## ATP6V1E1 (Uncharacterized protein) in Gallus gallus

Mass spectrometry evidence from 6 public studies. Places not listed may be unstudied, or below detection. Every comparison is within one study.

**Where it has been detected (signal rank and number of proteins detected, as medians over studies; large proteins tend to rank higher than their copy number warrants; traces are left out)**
midbrain; #480 of 5800 (1 study)
brain; #570 of 6300 (1 study)
chondrogenic micromass culture; #1200 of 5900 (1 study)
liver; #950 of 3300 (2 studies, 650 to 1300)
DT40 cells; #2200 of 6100 (1 study)

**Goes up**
chondrogenic micromass cultures from chicken embryonic limb bud chondroprogenitor cells; day 15 vs day 1 of chondrogenic culture: 2.5-fold (n=3)